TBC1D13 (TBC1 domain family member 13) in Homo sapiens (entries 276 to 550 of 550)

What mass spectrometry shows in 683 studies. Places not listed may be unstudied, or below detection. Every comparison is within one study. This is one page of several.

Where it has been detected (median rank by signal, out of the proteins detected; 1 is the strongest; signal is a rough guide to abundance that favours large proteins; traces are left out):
* hippocampus | rank 2700 of 4700 (2 studies, 2400 to 3000)
* pluripotent stem cell-derived neurons | rank 2500 of 4100 (1 study)
* HL-60 cells | rank 3000 of 5800 (2 studies, 2500 to 3500)
* MOLT-4 cells | rank 3100 of 6100 (1 study)
* pancreatic tumor | rank 3600 of 8200 (2 studies, 3600 to 3700)
* T-ALL cells | rank 3400 of 7500 (1 study)
* Caco-2 cells (Homo sapiens with Severe acute respiratory syndrome coronavirus 2) | rank 2800 of 5100 (4 studies, 2500 to 3100)
* vertebra | rank 3000 of 5700 (1 study)
* KBM-7 cells | rank 3500 of 7500 (1 study)
* 2-cell embryo | rank 3200 of 6100 (1 study)
* A549 cells | rank 3400 of 7200 (19 studies, middle half 2600 to 4000)
* U251 cells | rank 3300 of 6600 (2 studies, 2600 to 4000)
* A549 cells (Homo sapiens with Influenza A virus) | rank 3700 of 8600 (3 studies, 3200 to 4100)
* SW1990 cells | rank 3400 of 7000 (1 study)
* IMR-90 cells | rank 3500 of 7500 (1 study)
* GSC456 glioblastoma stem cells | rank 3400 of 7000 (1 study)
* giant cell tumor of bone cells | rank 3400 of 7000 (1 study)
* testis | rank 3100 of 5700 (1 study)
* A2780 cells | rank 3500 of 7300 (3 studies, 2800 to 3700)
* prefrontal cortex | rank 3800 of 8500 (1 study)
* MD55A3 cells | rank 3600 of 7700 (1 study)
* coronary artery smooth muscle cells | rank 2500 of 3800 (1 study)
* medulloblastoma tumor | rank 3700 of 8300 (1 study)
* HepAD38 cells | rank 2700 of 4400 (1 study)
* skeletal muscle | rank 2900 of 5100 (1 study)
* pancreatic stellate cells | rank 2700 of 4200 (1 study)
* PC-3 cells | rank 3600 of 7500 (5 studies, 3000 to 4500)
* luminal progenitor cells | rank 3200 of 5800 (1 study)
* adrenal gland | rank 3500 of 6900 (2 studies, 3400 to 3500)
* MCF10A cells | rank 3600 of 7500 (2 studies, 2000 to 5200)
* HFFF-TERT fibroblasts | rank 3500 of 6900 (2 studies, 3200 to 3800)
* iPSC-derived cardiomyocytes | rank 3400 of 6400 (4 studies, 2600 to 3500)
* SW480 cells | rank 3800 of 8200 (4 studies, 3300 to 5200)
* DKFZ-BT40 cells | rank 3200 of 5600 (1 study)
* skull | rank 3000 of 5100 (1 study)
* RS4;11 cells | rank 3200 of 5800 (1 study)
* pancreatic duct-like organoids | rank 3100 of 5200 (2 studies, 2300 to 3800)
* H9 embryonic stem cells | rank 2900 of 4600 (1 study)
* Capan-2 cells | rank 3000 of 4900 (1 study)
* KCNR cells | rank 4000 of 8700 (1 study)
* umbilical vein endothelial cells | rank 3300 of 5900 (3 studies, 3000 to 4500)
* VL-17A cells | rank 3300 of 6100 (1 study)
* entorhinal cortex | rank 3000 of 4800 (1 study)
* substantia nigra | rank 3100 of 5200 (1 study)
* monocyte-derived macrophages | rank 3300 of 5800 (4 studies, 2900 to 3600)
* Jurkat cells | rank 3600 of 7100 (10 studies, middle half 3000 to 3900)
* SEM cells | rank 3900 of 8100 (1 study)
* HaCaT cells | rank 4100 of 9000 (2 studies, 3900 to 4300)
* DLD-1 cells | rank 4100 of 8900 (3 studies, 3700 to 5300)
* EOL-1 cells | rank 3300 of 5900 (1 study)
* astrocytes (Homo sapiens with Severe acute respiratory syndrome coronavirus 2) | rank 3200 of 5600 (1 study)
* HLE-B3 cells | rank 2900 of 4600 (1 study)
* KG-1 cells | rank 3300 of 6000 (1 study)
* MM.1S cells | rank 3600 of 6800 (5 studies, 2500 to 3600)
* OPM-2 cells | rank 3900 of 8100 (1 study)
* iPSC-derived astrocytes | rank 3600 of 6900 (2 studies, 2600 to 4600)
* SK-N-BE(2)-C cells | rank 3000 of 4700 (1 study)
* ML-2 cells | rank 3300 of 5800 (1 study)
* jejunal mucosa | rank 3500 of 6400 (1 study)
* Huh7 cells (Homo sapiens with SARS coronavirus) | rank 3500 of 6500 (1 study)
* HFFF-TERT fibroblasts (Homo sapiens with Vaccinia virus) | rank 3600 of 6900 (2 studies, 3300 to 3900)
* fibroblasts (Homo sapiens with Human betaherpesvirus 5) | rank 3600 of 6900 (1 study)
* 22Rv1 cells | rank 3400 of 6200 (2 studies, 3300 to 3600)
* naive T cells | rank 3200 of 5400 (1 study)
* melanoma | rank 3700 of 7400 (2 studies, 2500 to 5000)
* bronchoalveolar lavage fluid | rank 3000 of 4600 (1 study)
* DKFZ-BT66 cells | rank 3300 of 5700 (1 study)
* Ramos cells | rank 3600 of 6600 (3 studies, 2600 to 4200)
* vertebra bone marrow | rank 3200 of 5400 (1 study)
* renal proximal tubular epithelial cells (Homo sapiens with BK polyomavirus) | rank 3800 of 7500 (1 study)
* astrocytes | rank 3300 of 5600 (1 study)
* white matter | rank 3700 of 6900 (1 study)
* left ventricle | rank 3500 of 6100 (2 studies, 3200 to 3700)
* OVSAHO cells | rank 3100 of 5000 (1 study)
* NB4 cells | rank 3100 of 4900 (2 studies, 2600 to 3600)
* right atrium | rank 3200 of 5200 (2 studies, 2800 to 3600)
* HEK293 Flp-In cells | rank 4100 of 8400 (1 study)
* left atrium | rank 3200 of 5300 (1 study)
* Huh7 cells (Homo sapiens with MERS coronavirus) | rank 3700 of 6900 (1 study)
* LS1034 cells | rank 4000 of 7900 (1 study)
* LM3 cells | rank 3200 of 5300 (1 study)
* gastric cancer cell lines | rank 3900 of 7500 (1 study)
* ovarian tumor | rank 4000 of 8100 (2 studies, 3700 to 4300)
* astrocytes (Homo sapiens with Human immunodeficiency virus 1 with Severe acute respiratory syndrome coronavirus 2) | rank 3300 of 5600 (1 study)
* dentate gyrus | rank 3100 of 4900 (1 study)
* PLB-985 cells | rank 3500 of 5900 (1 study)
* JeKo-1 cells | rank 3400 of 5500 (1 study)
* MFM223 and MDA-MB-231 cells | rank 3800 of 6900 (1 study)
* SET-2 cells | rank 3500 of 5900 (1 study)
* cultured cancer cells | rank 4100 of 8300 (1 study)
* HEL cells | rank 3400 of 5500 (1 study)
* A549-ACE2 cells | rank 3400 of 5700 (3 studies, 2600 to 3900)
* RH36 cells | rank 3000 of 4300 (1 study)
* renal proximal tubular epithelial cells | rank 4000 of 7500 (1 study)
* iPSC-derived cardiomyocyte differentiation culture | rank 3000 of 4400 (1 study)
* AsPC-1 cells | rank 3300 of 5300 (2 studies, 2700 to 3900)
* A549 cells (Homo sapiens with Influenza B virus) | rank 3300 of 5300 (1 study)
* anterior lens capsule | rank 3400 of 5500 (1 study)
* memory T cells | rank 3400 of 5500 (1 study)
* HD-MB03 cells | rank 3000 of 4300 (2 studies, 2500 to 3500)
* BT-20 cells | rank 4100 of 8100 (1 study)
* SW620 cells | rank 4100 of 7900 (1 study)
* MDA-MB-468 cells | rank 3800 of 6700 (3 studies, 2500 to 5000)
* skin organoid epidermis | rank 3900 of 7100 (1 study)
* pancreatic islets | rank 3900 of 6900 (1 study)
* LX-2 cells | rank 4000 of 7300 (2 studies, 3700 to 4200)
* cultured breast cell line | rank 3900 of 6900 (1 study)
* prostate cancer cells | rank 4300 of 8400 (2 studies, 4000 to 4600)
* VCaP cells | rank 4000 of 7100 (1 study)
* KG-1a cells | rank 3600 of 6000 (1 study)
* SIG-M5 cells | rank 3600 of 5800 (1 study)
* DU145 cells | rank 3700 of 6200 (2 studies, 3300 to 4200)
* breast | rank 4100 of 7300 (1 study)
* THP-1 cells (Homo sapiens with Semliki Forest virus) | rank 3300 of 4900 (1 study)
* synovial membrane | rank 4000 of 7000 (1 study)
* Calu-3 cells | rank 4100 of 7400 (1 study)
* aortic smooth muscle cells | rank 3500 of 5300 (1 study)
* HMC3 cells | rank 4300 of 8100 (2 studies, 3900 to 4800)
* EBC-1 cells | rank 4100 of 7100 (1 study)
* OVCAR-8 cells | rank 3900 of 6600 (1 study)
* SD-1 cells | rank 3700 of 5700 (1 study)
* OCI-AML5 cells | rank 3700 of 5900 (1 study)
* SK-N-BE(2) cells | rank 4000 of 6800 (2 studies)
* OCI-AML2 cells | rank 3800 of 6100 (1 study)
* SKOV3-IP1 cells | rank 3900 of 6300 (1 study)
* peripheral blood AML blasts | rank 3700 of 5500 (1 study)
* Calu-3 cells (Homo sapiens with Severe acute respiratory syndrome coronavirus 2) | rank 4300 of 7400 (2 studies, 3800 to 4700)
* SKM-1 cells | rank 3800 of 6000 (1 study)
* hepatic stellate cells | rank 4000 of 6400 (1 study)
* cerebral cortex | rank 3700 of 5600 (3 studies, 3400 to 4600)
* KM12L4a cells | rank 3700 of 5600 (1 study)
* trophectoderm-like cells | rank 4600 of 8600 (1 study)
* HCT116 cells | rank 5000 of 9900 (2 studies, 4400 to 5500)
* colorectal tumor | rank 4500 of 8000 (2 studies, 3500 to 5500)
* BE(2)-C cells | rank 4300 of 7400 (1 study)
* NCI-H292 cells | rank 3900 of 6000 (1 study)
* MelJuSo cells | rank 4100 of 6700 (1 study)
* LNCaP AI cells | rank 4100 of 6700 (1 study)
* K029A cells | rank 4100 of 6600 (1 study)
* pelvis bone marrow | rank 3700 of 5500 (1 study)
* skin | rank 3700 of 5200 (1 study)
* RCC4 cells | rank 4100 of 6300 (1 study)
* MCF-7 cells | rank 4400 of 7400 (9 studies, middle half 3000 to 5200)
* LP-1 cells | rank 4600 of 8100 (1 study)
* liver sinusoidal endothelial cells | rank 4200 of 6800 (1 study)
* HAP1 cells | rank 4400 of 7200 (8 studies, middle half 4100 to 4600)
* OV81.2 cells | rank 4400 of 7200 (1 study)
* HPAC cells | rank 4100 of 6100 (1 study)
* ME-1 cells | rank 3900 of 5800 (1 study)
* Ewing sarcoma xenograft tumors (Homo sapiens with Mus musculus) | rank 3900 of 5600 (1 study)
* liver spheroids | rank 4000 of 5900 (1 study)
* SNU-C5 cells | rank 4600 of 8000 (1 study)
* SNU-C5 cells (Homo sapiens with Escherichia coli) | rank 5000 of 9100 (1 study)
* HT-29 cells | rank 4800 of 8300 (4 studies, 3500 to 5500)
* choroid plexus organoids | rank 4200 of 6300 (1 study)
* HEL92.1.7 cells | rank 4100 of 5800 (1 study)
* thoracic aorta | rank 4400 of 6800 (1 study)
* LNCaP cells | rank 4300 of 6600 (3 studies, 3900 to 5400)
* Ewing sarcoma cells | rank 4700 of 7300 (1 study)
* SK-MEL-2 cells | rank 4500 of 6600 (1 study)
* exocrine pancreas | rank 4600 of 6700 (1 study)
* mammary xenograft tumor (Homo sapiens with Mus musculus) | rank 5100 of 8100 (1 study)
* SW1463 cells | rank 5300 of 8600 (1 study)
* COR-L24 cells | rank 5400 of 8500 (1 study)
* MCF7 and T47D cells | rank 5100 of 7400 (1 study)
* TT cells | rank 5300 of 8100 (1 study)
* A431 cells | rank 5400 of 7900 (1 study)
* NCI-H660 cells | rank 6000 of 9500 (1 study)
* Merkel cell carcinoma xenograft tumor (Homo sapiens with Mus musculus) | rank 6400 of 11000 (1 study)

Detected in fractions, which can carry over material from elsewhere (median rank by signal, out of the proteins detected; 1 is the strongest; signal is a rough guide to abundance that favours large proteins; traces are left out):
* fibroblasts, cytosol | rank 1200 of 6100 (1 study)
* fibroblasts, cytosol (Homo sapiens with Murine respirovirus) | rank 1300 of 5900 (1 study)
* HEK293 cells, cytosol | rank 990 of 3500 (1 study)
* IMR-90 cells, soluble fraction | rank 1800 of 7100 (1 study)
* engineered vascular tissue, soluble extract | rank 2400 of 8100 (1 study)

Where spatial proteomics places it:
* cytosol | U2OS cells, Flp-In 293 cells, HEK293 cells, SGBS adipocytes, SGBS preadipocytes, iNeurons, CFBE41o- cells, A549 cells

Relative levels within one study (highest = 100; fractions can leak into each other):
* thyroid cancer cells 100, pleura cancer cell lines 74, haematopoietic and lymphoid cancer cell lines 71, autonomic ganglia cancer cell lines 66, down to esophagus cancer cell lines 28
* BT-549 cells 100, SK-BR-3 cells 97, HCC1187 cells 79, MCF7 cells 67, down to LCC2 cells 42
* CAL-51 cells 100, MDA-MB-157 cells 95, BT-20 cells 72, HCC1143 cells 56, down to HCC1419 cells 50
* MDA-MB-231 cells 100, BT-549 cells 84, HCC1599 cells 64, HCC1937 cells 53, down to MDA-MB-453 cells 45
* RKO cells 100, induced pluripotent stem cells 57, HT-29 cells 32
* MM1 cells 100, MM6 cells 83, Mono-Mac-6 cells 77, UT-7 cells 63, down to PL-21 cells 28
* G-361 cells 100, A375 cells 83, SH-4 cells 56, SK-MEL-3 cells 40, down to SK-MEL-1 cells 29
* Kasumi-10 cells 100, COG-LL-394h cells 62, TMD5 cells 60, MHH-CALL-3 cells 59, down to PEER cells 29
* SK-N-AS cells 100, HEK293T cells 90, Jurkat cells 53, CAL-33 cells 25
* HEK293T cells 100, U2OS cells 78, RPE1 cells 72, HCT116 cells 17
* SNU-182 cells 100, HuH-6 cells 86, HuH-1 cells 77, HepG2 cells 70, down to HLE cells 30
* BLM cells 100, NCI-H1975 cells 94, SK-MEL-147 cells 89, K562 cells 67, down to A431 cells 24
* MIA PaCa-2 cells 100, PANC-1 cells 52, SW1990 cells 49, AsPC-1 cells 36, down to Panc 10.05 cells 24
* RKO cells 100, K562 cells 72, HEK293 cells 68, GAMG cells 67, down to MCF7 cells 7
* SNU-182 cells 100, Huh-6 cells 86, PH5CH-LTm cells 81, HuH-1 cells 78, down to HLE cells 30
* SK-OV-3 cells 100, ES-2 cells 92, KURAMOCHI cells 78, JHOC-5 cells 69, down to CaOV3 cells 34
* fractions of neural stem cells: cytosol 100, whole 76, nucleus 18
* fractions of MDA-MB-231 cells: blebbisomes 100, motile vesicles 81, small extracellular vesicles 68, large extracellular vesicles 43

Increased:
* adrenocortical tumour vs normal adrenal tissue [adrenal gland tissue from children]: 2.1× (n=32)
* BT-549 triple-negative breast cancer cells vs non-tumorigenic MCF-10A cells [human BT-549 breast cancer cells vs human MCF-10A breast epithelial cells]: 5.1× (n=9)
* SARS-CoV-2 infection (24 h) vs mock [human Calu-3 cells]: 1.3× (n=3)
* day 43 vs day 0 of differentiation [human cerebral organoids derived from stem cells]: 1.3× (n=4)
* day 70 vs day 0 of differentiation [human cerebral organoids derived from stem cells]: 1.4× (n=4)
* day 120 vs day 0 of differentiation [human cerebral organoids derived from stem cells]: 1.4× (n=4)
* 48 h after BCR stimulation vs before stimulation [primary chronic lymphocytic leukemia B cells from peripheral blood of patients, cultured ex vivo]: 2.1× (n=6)
* 96 h after BCR stimulation vs before stimulation [primary chronic lymphocytic leukemia B cells from peripheral blood of patients, cultured ex vivo]: 2.4× (n=6)
* LIN28B siRNA vs non-targeting control siRNA [human Daoy medulloblastoma cells]: 1.5× (n=3)
* 5 µM FRB44 vs untreated [patient-derived GNS166 glioma stem cells cultured as adherent neural stem cell cultures]: 1.6× (n=4)
* 5 µM FRB56 vs untreated [patient-derived GNS166 glioma stem cells cultured as adherent neural stem cell cultures]: 1.6× (n=4)
* gefitinib-resistant HCC827/GR vs parental HCC827 [human HCC827 lung adenocarcinoma cells]: 2.9× (n=3)
* MG132 vs DMSO in cysteine-free medium [human HEK293T cells]: 1.8× (n=4)
* MLN4924 vs DMSO in cysteine-free medium [human HEK293T cells]: 1.5× (n=4)
* HNF4A DNA-binding domain deletion vs wild type, at day 9 [hepatic progenitor cells (day 9 of differentiation) derived from human embryonic stem cells]: 2× (n=4)
* LYN knockout vs wild type [secreted proteins in serum-free conditioned medium of human HS-5 bone marrow stromal cells]: quantified only in LYN KO (n=3)
* ionizing radiation-induced senescence vs proliferating cells [human hTERT RPE-1 retinal pigment epithelial cells]: 1.7× (n=4)
* basal-out suspension culture vs Matrigel culture, both in differentiation medium for 6 days [human jejunal enteroids derived from adult stem cells]: 1.9× (n=4)
* apical-out suspension culture vs Matrigel culture, both in differentiation medium for 6 days [human jejunal enteroids derived from adult stem cells]: 3.9× (n=4)
* chronic BRAF-inhibitor resistant vs parental, both DMSO-treated [human K029A melanoma cells]: 1.8× (n=3)
* hepatocellular carcinoma tumor vs adjacent non-tumor tissue [liver tissue from patients with hepatocellular carcinoma]: 1.9× (n=124)
* hepatocellular carcinoma tumor vs matched adjacent non-tumor tissue [liver tissue of hepatocellular carcinoma patients]: 2.5× (n=8)
* 10 nM R1881 vs ethanol vehicle [human LNCaP cells grown in charcoal-stripped serum medium]: 1.8× (n=3)
* palbociclib (7 days) vs DMSO, in serum-containing medium [human MDA-MB-231 breast cancer cells]: 1.4× (n=2)
* palbociclib (7 days) vs DMSO, serum-free medium for the last 24 h [human MDA-MB-231 breast cancer cells]: 1.4× (n=3)
* MDA-MB-231 triple-negative breast cancer cells vs non-tumorigenic MCF-10A cells [human MDA-MB-231 breast cancer cells vs human MCF-10A breast epithelial cells]: 12× (n=9)
* PC3 prostate cancer cells vs benign RWPE-1 cells, both in MEM [human PC3 prostate cancer cells vs human RWPE-1 benign prostate epithelial cells]: 1.8× (n=3)
* day 8 vs day 0 of neuronal induction, 2D culture [human ReNcell neural stem cells differentiated into neurons]: 1.6× (n=2)
* day 18 vs day 0 of neuronal induction, 2D culture [human ReNcell neural stem cells differentiated into neurons]: 1.4× (n=2)
* palbociclib alone (enlarged) vs palbociclib plus Torin1 for 6 days [human RPE1 cells arrested in G1 with palbociclib]: 1.4× (n=3)
* differentiated vs undifferentiated, wild type [human SH-SY5Y neuroblastoma cells]: 2.1× (n=3)
* 8 days vs 0 min of differentiation [human pluripotent stem cells differentiating into cerebral organoids]: 1.3× (n=4)
* MZ1-resistant vs parental [human SUM159 breast cancer cells]: 2.1× (n=4)
* TA shRNA knockdown vs no knockdown, both with doxycycline for 9 days [human WaGa Merkel cell carcinoma cells]: 1.7× (n=3)

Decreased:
* CB039 (24 h) vs DMSO [human HCT-116 colon cancer cells]: 1.8× (n=4)
* miR-34a vs negative control siRNA [human HEK293T cells]: 1.5× (n=5)
* abasic-modified miR-34a vs negative control siRNA [human HEK293T cells]: 1.3× (n=5)
* MG132 (from 2 h after infection) vs no MG132, in vaccinia virus infection at 12 h [human HFFF-TERT fibroblasts]: 1.3× (n=3)
* day 60 vs day 5 of maturation, cTnC D65A mutant [human iPSC-derived cardiomyocytes]: 3× (n=3)
* day 17 of differentiation vs day 0 [human induced pluripotent stem cells differentiated into keratinocytes in culture]: 1.9× (n=5)
* day 7 of neuronal differentiation vs undifferentiated iPSCs [human KOLF2.1J iPSCs differentiated into neurons in culture]: 2.1× (n=5)
* day 10 of neuronal differentiation vs undifferentiated iPSCs [human KOLF2.1J iPSCs differentiated into neurons in culture]: 1.8× (n=5)
* day 14 of neuronal differentiation vs undifferentiated iPSCs [human KOLF2.1J iPSCs differentiated into neurons in culture]: 2.1× (n=5)
* day 21 of neuronal differentiation vs undifferentiated iPSCs [human KOLF2.1J iPSCs differentiated into neurons in culture]: 2.2× (n=5)
* day 7 of differentiation vs day 0 iPSCs [human Ff-I01 iPSCs differentiated into hepatocyte-like cells in 2D culture]: 1.7× (n=3)
* day 11 of differentiation vs day 0 iPSCs [human Ff-I01 iPSCs differentiated into hepatocyte-like cells in 2D culture]: 1.5× (n=3)
* day 13 of differentiation vs day 0 iPSCs [human Ff-I01 iPSCs differentiated into hepatocyte-like cells in 2D culture]: 1.6× (n=3)
* day 17 of differentiation vs day 0 iPSCs [human Ff-I01 iPSCs differentiated into hepatocyte-like cells in 2D culture]: 3.6× (n=2)
* day 21 of differentiation vs day 0 iPSCs [human Ff-I01 iPSCs differentiated into hepatocyte-like cells in 2D culture]: 2× (n=3)
* CAF-induced MDSC vs immature dendritic cells [monocyte-derived myeloid cells from healthy human blood donors]: 4.6× (n=3)
* day 59 duct-like organoids vs day 13 pancreatic progenitors [pancreatic cells differentiated in vitro from human embryonic stem cell line HUES8]: 2.1× (n=3)
* 500 nM brequinar (7 days) vs DMSO [human PaTu-8902 pancreatic cancer cells]: 1.4× (n=3)
* long-term zinc treatment vs untreated [human PC-3 prostate cancer cells]: 3.2× (n=3)
* CPSF6 knockdown vs non-silencing control, both at 37 °C [human U-2 OS osteosarcoma cells]: 1.5× (n=4)
* CPSF6 knockdown vs non-silencing control, both at 32 °C [human U-2 OS osteosarcoma cells]: 1.5× (n=4)
* TBXT-inhibiting DARPin D4 vs control DARPin E3_5, both with non-targeting sgRNA [human UM-Chor1 chordoma cells expressing Cas9]: 1.9× (n=3)

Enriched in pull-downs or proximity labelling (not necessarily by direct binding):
* FLAG-AK2 pull-down vs empty vector pull-down, both SDA crosslinked in cells [anti-FLAG pull-downs from human 293 cells transfected with FLAG-AK2 vs anti-FLAG pull-downs from human 293 cells transfected with empty vector]: 2.3× (n=3)
* GlcNAz labeling vs no GlcNAz [GlcNAz click-chemistry pull-downs from human HEK293T cells]: 6.1× (n=3)
* NUDT5-3xFlag pull-down vs untagged control pull-down [anti-FLAG pull-downs from human HEK293T cells]: 3.2× (n=3, technical repeats)
* NUDT5 Y74F-3xFlag pull-down vs untagged control pull-down [anti-FLAG pull-downs from human HEK293T cells]: 3.7× (n=3, technical repeats)

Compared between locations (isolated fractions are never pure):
* nucleus vs cytosol, resting cells [Homo sapiens CD4+ T cells]: 3.3× lower (n=3)
* membrane/organelle fraction vs cytosol, resting cells [Homo sapiens CD4+ T cells]: 3.8× lower (n=3)
* cultured fibroblasts vs cultured keratinocytes [Homo sapiens]: 23× higher (n=5)
* fibroblasts vs iPSCs [Homo sapiens]: 1.4× higher (n=3)
* immortalized HCMEC/D3 cells vs primary HBMVEC [Homo sapiens]: 1.7× lower (n=3)
* HT-29 cells vs iPSCs [Homo sapiens]: 1.7× lower (n=3)
* HUVECs vs iPSCs [Homo sapiens]: 2.4× higher (n=3)
* KURAMOCHI vs NIHOVCAR3 cells [Homo sapiens]: 2× higher (n=6)
* KURAMOCHI vs CAOV3 cells [Homo sapiens]: 2.3× higher (n=6)
* nucleus vs whole cell input [human neural stem cells]: 4.1× lower (n=4)
* nucleus vs cytosol [human neural stem cells]: 5.5× lower (n=4)
* RKO cells vs iPSCs [Homo sapiens]: 1.8× higher (n=3)
* whole adipose tissue vs stromal vascular fraction [Homo sapiens]: 1.7× higher (n=7)

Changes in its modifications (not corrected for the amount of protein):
* S183 phosphorylation (Q9NVG8): 4 days vs 0 min of differentiation [human pluripotent stem cells differentiating into cerebral organoids]: 1.5× lower (n=4)
* S183 phosphorylation (Q9NVG8): 8 days vs 0 min of differentiation [human pluripotent stem cells differentiating into cerebral organoids]: 1.4× lower (n=4)
* S184 phosphorylation (Q9NVG8): 30 min anti-IgM stimulation vs unstimulated, both with DMSO solvent [human BL-2 Burkitt lymphoma cells]: 1.7× lower (n=2)
* S184 phosphorylation (Q9NVG8): 10% serum (10 min) vs untreated [human DLD-1 cells]: 1.8× lower (n=4)
* S184 phosphorylation (Q9NVG8): MRTX1257 (24 h) vs DMSO [human MIA PaCa-2 pancreatic cancer cells]: 1.5× lower (n=4)
* S184 phosphorylation (Q9NVG8): vvDD-IL2 vaccinia virus infection vs mock [human PANC-1 pancreatic carcinoma cells]: 1.5× lower (n=4)
* S184 phosphorylation (Q9NVG8): 4 days vs 0 min of differentiation [human pluripotent stem cells differentiating into cerebral organoids]: 1.4× lower (n=4)
* S184 phosphorylation (Q9NVG8): 8 days vs 0 min of differentiation [human pluripotent stem cells differentiating into cerebral organoids]: 1.3× lower (n=4)
* S184 phosphorylation (Q9NVG8): 10 µM ALGERNON (72 h) vs untreated [human U251 glioblastoma cells]: 1.6× higher (n=4)